**LOC_Os10g22380 (glutamate--tRNA ligase), Oryza sativa**

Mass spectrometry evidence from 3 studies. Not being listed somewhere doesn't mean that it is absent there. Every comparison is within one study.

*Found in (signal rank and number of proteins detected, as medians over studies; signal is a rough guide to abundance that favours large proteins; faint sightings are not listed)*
- leaf | rank 750 of 4500 (2 studies, 450 to 1100)
- shoot | rank 800 of 4300 (1 study)
- shoot (Oryza sativa with Rhizoctonia solani) | rank 800 of 4300 (1 study)
- leaf (Oryza sativa with Magnaporthe oryzae) | rank 910 of 2300 (1 study)